# SERINC1 – Serine incorporator 1, Homo sapiens (entries 1 to 247 of 495)

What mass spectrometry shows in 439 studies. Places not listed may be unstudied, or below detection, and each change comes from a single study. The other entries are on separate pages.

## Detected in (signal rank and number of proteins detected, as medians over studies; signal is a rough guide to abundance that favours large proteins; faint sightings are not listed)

- IMR-90 cells	rank 120 of 7500 (1 study)
- COR-L24 cells	rank 620 of 8500 (1 study)
- hepatic stellate cells	rank 1200 of 6400 (1 study)
- high-grade glioma	rank 1000 of 4600 (1 study)
- Ewing sarcoma cells	rank 1400 of 7300 (1 study)
- OE33 cells	rank 1300 of 5500 (1 study)
- retinal pigment epithelium	rank 1600 of 7100 (1 study)
- iPSC-derived astrocytes	rank 1600 of 6900 (2 studies, 840 to 2300)
- BEAS-2B cells	rank 1600 of 5100 (2 studies, 1300 to 1900)
- skeletal muscle myotubes	rank 1300 of 3600 (1 study)
- MFM223 and MDA-MB-231 cells	rank 1900 of 6900 (1 study)
- iPSC-derived neurons	rank 1900 of 6900 (5 studies, 1300 to 2600)
- 3D bone model	rank 1300 of 3300 (1 study)
- dermal fibroblasts	rank 1900 of 5700 (6 studies, 1100 to 3100)
- NCI-H660 cells	rank 2400 of 9500 (1 study)
- MelJuSo cells	rank 2100 of 6700 (1 study)
- thoracic aorta	rank 2200 of 6800 (1 study)
- cholangiocytes	rank 2300 of 7500 (1 study)
- iris	rank 1400 of 2800 (1 study)
- bone marrow reticulocytes	rank 1100 of 1700 (1 study)
- gingival fibroblasts (Homo sapiens with Human alphaherpesvirus 1)	rank 2000 of 5200 (1 study)
- myotubes	rank 1700 of 3700 (2 studies, 940 to 2400)
- coronary artery smooth muscle cells	rank 1600 of 3600 (2 studies, 1400 to 1800)
- foreskin fibroblasts	rank 2400 of 7200 (1 study)
- bile duct	rank 1900 of 4600 (1 study)
- Huh-7 Lunet cells	rank 1500 of 2700 (1 study)
- U251 cells	rank 2200 of 5700 (2 studies, 1500 to 2900)
- lung tumor	rank 2400 of 6800 (2 studies, 2200 to 2700)
- U-87 MG cells	rank 2600 of 7900 (2 studies, 2400 to 2800)
- melanoma cells	rank 2600 of 7400 (1 study)
- substantia nigra	rank 2100 of 5000 (2 studies, 1500 to 2800)
- pancreatic stellate cells	rank 2000 of 4200 (1 study)
- pancreatic neuroendocrine neoplasm	rank 2500 of 7000 (1 study)
- liver sinusoidal endothelial cells	rank 2500 of 6800 (1 study)
- right atrial appendage	rank 1900 of 3900 (1 study)
- MCF7 and T47D cells	rank 2700 of 7400 (1 study)
- NB1 cells	rank 2900 of 8300 (2 studies, 1500 to 4200)
- hTERT-BJ-5ta fibroblasts	rank 1500 of 2300 (1 study)
- iPSC-derived midbrain dopaminergic neurons	rank 2600 of 6800 (2 studies, 2300 to 3000)
- MEG-01 cells	rank 2700 of 7300 (2 studies, 470 to 5000)
- BLM cells	rank 2900 of 7700 (1 study)
- meibomian gland carcinoma cells	rank 2000 of 3800 (1 study)
- entorhinal cortex	rank 2300 of 4800 (1 study)
- olfactory neuroepithelial cells	rank 1800 of 2900 (1 study)
- skin fibroblasts	rank 2200 of 4300 (4 studies, 1300 to 3000)
- LS174T cells	rank 2600 of 6000 (1 study)
- occipital cortex	rank 2100 of 3800 (1 study)
- cerebellum	rank 2100 of 3700 (3 studies, 1300 to 2200)
- neutrophils	rank 2500 of 5000 (1 study)
- valve interstitial cells	rank 3000 of 7600 (1 study)
- ovarian tumor	rank 3300 of 8900 (1 study)
- temporal artery	rank 2300 of 4200 (1 study)
- A549-ACE2 cells (Homo sapiens with Severe acute respiratory syndrome-related coronavirus)	rank 2700 of 5700 (1 study)
- pheochromocytoma cells	rank 2100 of 3600 (1 study)
- induced neurons	rank 3100 of 7600 (3 studies, 1700 to 5000)
- SK-MEL-2 cells	rank 2900 of 6600 (1 study)
- OV231 cells	rank 3000 of 7200 (1 study)
- mature monocyte-derived dendritic cells (Homo sapiens with human herpesvirus 1)	rank 2200 of 3800 (1 study)
- LX-2 cells	rank 3100 of 7300 (2 studies, 2900 to 3300)
- CA1 region of hippocampus	rank 2600 of 5300 (1 study)
- olfactory bulb	rank 2100 of 3300 (1 study)
- cytotrophoblast progenitor cells	rank 2000 of 2900 (1 study)
- 1BR3-hTERT cells	rank 3100 of 7400 (1 study)
- THP-1 macrophages	rank 2700 of 5600 (2 studies, 2000 to 3400)
- brainstem	rank 2300 of 4000 (1 study)
- CuFi-5 cells	rank 2200 of 3700 (1 study)
- iPSC-derived cortical neurons	rank 2700 of 5500 (2 studies, 2000 to 3500)
- cultured adipocytes	rank 2900 of 6000 (1 study)
- intracellular in epithelial cells (Pseudomonas aeruginosa with Homo sapiens)	rank 2400 of 4200 (1 study)
- hepatocyte-like cells	rank 2100 of 3300 (1 study)
- brain microvascular endothelial cells	rank 3000 of 6500 (2 studies, 2900 to 3100)
- LPS141 cells	rank 3000 of 6600 (1 study)
- temporal cortex	rank 2600 of 4800 (2 studies, 1800 to 3300)
- placenta barrier model	rank 3200 of 7000 (1 study)
- myocardium	rank 2900 of 6000 (1 study)
- tumor pericytes	rank 2800 of 5600 (1 study)
- hepatocytes	rank 2700 of 5100 (3 studies, 2700 to 3100)
- hippocampus	rank 2800 of 5300 (1 study)
- left ventricle	rank 3100 of 6700 (2 studies, 2900 to 3300)
- blood neutrophils	rank 2100 of 3100 (3 studies, 1100 to 3100)
- ECRF24 cells	rank 2200 of 3300 (1 study)
- proximal tubular epithelial cells	rank 3100 of 6400 (1 study)
- midbrain organoids	rank 2500 of 4400 (2 studies, 1700 to 3400)
- Tig120 fibroblasts	rank 2300 of 3500 (1 study)
- HepG2 cells	rank 3300 of 7300 (10 studies, middle half 2300 to 4600)
- 22Rv1 cells	rank 3300 of 7300 (1 study)
- WaGa cells (Homo sapiens with Merkel cell polyomavirus)	rank 2400 of 4000 (1 study)
- H1299 cells	rank 3400 of 7500 (2 studies, 2200 to 4500)
- prefrontal cortex	rank 3600 of 8500 (1 study)
- CD4+ T cells	rank 3400 of 7700 (1 study)
- TT cells	rank 3500 of 8100 (1 study)
- hematopoietic stem cells	rank 2300 of 3500 (1 study)
- jejunal enterocytes	rank 3100 of 6200 (1 study)
- PEO1 cells	rank 3100 of 6300 (1 study)
- iPSC-derived astrocytes (Homo sapiens with JC polyomavirus)	rank 3500 of 7600 (1 study)
- Caco-2 cells	rank 3100 of 6000 (2 studies, 2900 to 3300)
- astrocytes	rank 3000 of 5600 (1 study)
- PC-3 cells	rank 3500 of 7500 (4 studies, 2000 to 4800)
- monocyte-derived mature dendritic cells	rank 2500 of 3900 (1 study)
- GAMG cells	rank 3400 of 7000 (2 studies, 3200 to 3500)
- OCI-AML3 cells	rank 2700 of 4300 (1 study)
- Expi293F cells	rank 2400 of 3400 (1 study)
- interventricular septum	rank 3000 of 5400 (1 study)
- mature monocyte-derived dendritic cells	rank 2500 of 3800 (1 study)
- OVCAR-3 cells	rank 3800 of 8700 (2 studies, 3200 to 4400)
- hippocampal graft (Homo sapiens with Mus musculus)	rank 3600 of 7600 (1 study)
- MDA-MB-231 cells	rank 2900 of 4900 (17 studies, middle half 1900 to 3400)
- A549-ACE2 cells	rank 3200 of 6000 (2 studies, 2500 to 3800)
- cerebral organoids	rank 3500 of 7200 (2 studies, 3100 to 3900)
- bone marrow stromal stem cells	rank 2500 of 3700 (1 study)
- iPSC-derived macrophages	rank 3300 of 6400 (2 studies, 1600 to 5000)
- kidney	rank 3300 of 6400 (1 study)
- microglia	rank 3500 of 7200 (1 study)
- leukemic stem/progenitor cells	rank 3700 of 7800 (1 study)
- GP2d cells	rank 3400 of 6700 (1 study)
- femoral artery	rank 2500 of 3600 (1 study)
- liver endothelial cells	rank 3800 of 8400 (1 study)
- AsPC-1 cells	rank 3400 of 6700 (1 study)
- HT-1080 cells	rank 3800 of 8200 (3 studies, 2100 to 4300)
- blood outgrowth endothelial cells	rank 3800 of 8300 (1 study)
- kidney endothelial cells	rank 3900 of 8500 (1 study)
- MCF10A cells	rank 3700 of 7800 (2 studies, 2300 to 5100)
- BT-549 cells	rank 3000 of 5200 (2 studies, 1400 to 4700)
- OVCAR-8 cells	rank 3400 of 6300 (2 studies, 3000 to 3700)
- articular chondrocytes	rank 3600 of 7200 (1 study)
- SW480 and SW620 cells	rank 2600 of 3700 (1 study)
- HEK293 cells	rank 3600 of 7200 (18 studies, middle half 2400 to 4100)
- astrocytes (Homo sapiens with Human immunodeficiency virus 1 with Severe acute respiratory syndrome coronavirus 2)	rank 3200 of 5600 (1 study)
- cardiac fibroblasts	rank 2700 of 3900 (1 study)
- kidney cortex	rank 3300 of 6200 (1 study)
- Hs 578T cells	rank 3200 of 5800 (1 study)
- monocyte-derived mature dendritic cells (Homo sapiens with Human alphaherpesvirus 1)	rank 2700 of 3900 (1 study)
- AMO-1 cells	rank 3100 of 5300 (1 study)
- cardiac endothelial cells	rank 3900 of 8400 (1 study)
- breast	rank 3700 of 7300 (1 study)
- SU.86.86 cells	rank 3800 of 7900 (1 study)
- kidney tubular epithelial cells	rank 4100 of 9200 (1 study)
- SaOS-2 cells	rank 3200 of 5400 (2 studies, 2600 to 3700)
- Flp-In T-REx 293 cells	rank 3900 of 8300 (1 study)
- THP-1 cells	rank 3400 of 6100 (5 studies, 2400 to 3900)
- patient-derived tumoroids	rank 3500 of 6600 (1 study)
- occipital artery	rank 2800 of 4200 (1 study)
- bone marrow mesenchymal stromal cells	rank 3300 of 5800 (1 study)
- lung endothelial cells	rank 4000 of 8500 (1 study)
- astrocytes (Homo sapiens with Severe acute respiratory syndrome coronavirus 2)	rank 3300 of 5600 (1 study)
- glioma stem cells	rank 4000 of 8500 (2 studies, 3600 to 4400)
- LGG275 astrocytoma cells	rank 3200 of 5300 (1 study)
- iPSC-derived neural cells	rank 4000 of 8300 (1 study)
- granulosa cells	rank 3200 of 5200 (2 studies, 2900 to 3400)
- SW620 cells	rank 3600 of 6700 (2 studies, 3000 to 4200)
- PANC-1 cells	rank 3900 of 7500 (4 studies, 2600 to 5300)
- DLD-1 cells	rank 4300 of 9300 (2 studies, 3000 to 5600)
- peripheral blood AML blasts	rank 3300 of 5500 (1 study)
- neural stem cells	rank 4100 of 8400 (2 studies, 2100 to 6100)
- fibroblasts	rank 3100 of 4700 (3 studies, 2500 to 4300)
- telencephalic organoids	rank 3500 of 5900 (1 study)
- A549-ACE2 cells (Homo sapiens with Severe acute respiratory syndrome coronavirus 2)	rank 3500 of 6000 (2 studies, 3000 to 4000)
- T-REx-293 cells	rank 4300 of 8900 (1 study)
- KYSE-270 cells	rank 4100 of 8300 (1 study)
- Huh7 cells	rank 3900 of 7500 (8 studies, middle half 2800 to 4200)
- brain endothelial cells	rank 4200 of 8500 (1 study)
- KM12C cells	rank 3800 of 6800 (1 study)
- HL-60 cells	rank 3400 of 5500 (2 studies, 3400 to 3500)
- aortic endothelial cells	rank 4300 of 8600 (1 study)
- synovial fibroblasts	rank 3600 of 6000 (1 study)
- intestinal organoid monolayers (Homo sapiens with microbial community)	rank 3700 of 6300 (1 study)
- RKO cells	rank 3900 of 7200 (2 studies, 3500 to 4400)
- A549 cells	rank 4100 of 7900 (9 studies, middle half 3900 to 4500)
- liver	rank 3500 of 5600 (3 studies, 2000 to 4900)
- BE(2)-C cells	rank 4000 of 7400 (1 study)
- U2OS cells	rank 3800 of 6700 (4 studies, 2700 to 5900)
- cultured cancer cells	rank 4300 of 8300 (1 study)
- N/TERT-1 keratinocytes	rank 3900 of 6900 (1 study)
- MCF7 cells	rank 4100 of 7600 (7 studies, 2600 to 5400)
- MIA PaCa-2 cells	rank 3700 of 6100 (5 studies, 1900 to 4800)
- cardiac organoids	rank 3800 of 6600 (1 study)
- cortical organoids	rank 3500 of 5400 (2 studies, 3000 to 4000)
- MOLM-13 cells	rank 4100 of 7600 (2 studies, 3500 to 4800)
- iPSC-derived cardiomyocytes	rank 4400 of 8500 (2 studies, 3900 to 4900)
- hTERT RPE-1 cells	rank 4200 of 7800 (2 studies, 3800 to 4600)
- HEK293T cells	rank 4100 of 7200 (10 studies, middle half 3000 to 4800)
- Calu-3 cells	rank 4100 of 7400 (2 studies, 3400 to 4800)
- SK-MEL-147 cells	rank 4300 of 8000 (1 study)
- PL-21 cells	rank 3600 of 5700 (1 study)
- Huh7 cells (Homo sapiens with Severe acute respiratory syndrome coronavirus 2)	rank 4200 of 7600 (1 study)
- CD4+ CAR-T cells	rank 3400 of 5100 (1 study)
- HPAC cells	rank 3800 of 6100 (1 study)
- KM12SM cells	rank 3900 of 6700 (1 study)
- liver spheroids	rank 3700 of 5900 (1 study)
- peripheral blood leukemia cells	rank 3600 of 5500 (1 study)
- jejunal enteroids	rank 4000 of 6700 (1 study)
- jejunal mucosa	rank 3900 of 6400 (1 study)
- K562 cells	rank 4300 of 7700 (7 studies, 2800 to 5200)
- KM12 cells	rank 4000 of 6700 (1 study)
- NCI-H1975 cells	rank 4400 of 7900 (1 study)
- endothelial colony forming cells	rank 4500 of 8300 (1 study)
- UM-UC-3 cells	rank 3500 of 5200 (1 study)
- ML-2 cells	rank 3800 of 5800 (1 study)
- white matter	rank 4100 of 6900 (1 study)
- SW480 cells	rank 4100 of 6900 (3 studies, 3800 to 5400)
- NCI-H2030 cells	rank 3900 of 6200 (1 study)
- monocyte-derived macrophages	rank 3800 of 5900 (3 studies, 3500 to 3900)
- Panc 10.05 cells	rank 3700 of 5500 (1 study)
- dermal microvascular endothelial cells	rank 4000 of 6500 (1 study)
- SIG-M5 cells	rank 3800 of 5800 (1 study)
- MM.1S cells	rank 3700 of 5400 (1 study)
- EGI-1 cells	rank 3900 of 5800 (1 study)
- AC16 cells	rank 4100 of 6500 (2 studies, 3700 to 4500)
- PLB-985 cells	rank 3900 of 5900 (1 study)
- HUVEC	rank 4800 of 8900 (2 studies, 4000 to 5700)
- RCC4 cells	rank 4100 of 6300 (1 study)
- A431 cells	rank 4600 of 8000 (2 studies, 4100 to 5000)
- HEL cells	rank 3800 of 5500 (1 study)
- DU145 cells	rank 4000 of 6200 (2 studies, 3900 to 4200)
- soleus muscle	rank 3900 of 5800 (1 study)
- H441 cells	rank 4500 of 7700 (2 studies, 4300 to 4700)
- iPSC-derived neuronal cells	rank 4500 of 7600 (1 study)
- mobilized peripheral blood CD34+ cells	rank 4700 of 8300 (1 study)
- VCaP cells	rank 4400 of 7100 (1 study)
- DKFZ-BT66 cells	rank 3900 of 5700 (1 study)
- HAP1 cells	rank 4400 of 7100 (5 studies, 1600 to 5800)
- iPSC-derived retinal pigment epithelium	rank 4600 of 7600 (1 study)
- LNCaP cells	rank 4200 of 6300 (3 studies, 3900 to 4300)
- RD cells	rank 4600 of 7700 (2 studies, 3200 to 6100)
- MDA-MB-468 cells	rank 5500 of 11000 (1 study)
- A673 cells	rank 4200 of 6300 (1 study)
- pericytes	rank 4300 of 6500 (1 study)
- Jurkat cells	rank 4700 of 7900 (2 studies, 4300 to 5100)
- lymphoma cell lines	rank 5100 of 9100 (1 study)
- ovarian clear cell carcinoma cells	rank 4100 of 6100 (1 study)
- NCI-H929 cells	rank 4900 of 8500 (1 study)
- AML cells	rank 4100 of 6000 (1 study)
- Merkel cell carcinoma xenograft tumor (Homo sapiens with Mus musculus)	rank 5500 of 11000 (1 study)
- pancreatic tumor	rank 4800 of 8200 (2 studies, 4300 to 5400)
- Mono-Mac-6 cells	rank 4100 of 6000 (1 study)
- MRC-5 cells	rank 4100 of 5900 (1 study)
- SNU-C5 cells	rank 4800 of 8000 (1 study)
- induced pluripotent stem cells	rank 4800 of 7800 (4 studies, 2600 to 5000)
- OECM-1 cells	rank 4400 of 6700 (1 study)
- GSC456 glioblastoma stem cells	rank 4500 of 7000 (1 study)
- PSN1 cells	rank 5100 of 8900 (1 study)
- Ishikawa cells	rank 4400 of 6800 (1 study)
- pericytes (Homo sapiens with Human immunodeficiency virus 1 with Severe acute respiratory syndrome coronavirus 2)	rank 4400 of 6500 (1 study)
- SNU-C5 cells (Homo sapiens with Escherichia coli)	rank 5200 of 9100 (1 study)
- HaCaT cells	rank 5200 of 9000 (2 studies, 4400 to 5900)
- SH-SY5Y cells	rank 5100 of 8700 (5 studies, 4900 to 6200)
- SK-MEL-28 cells	rank 5700 of 11000 (1 study)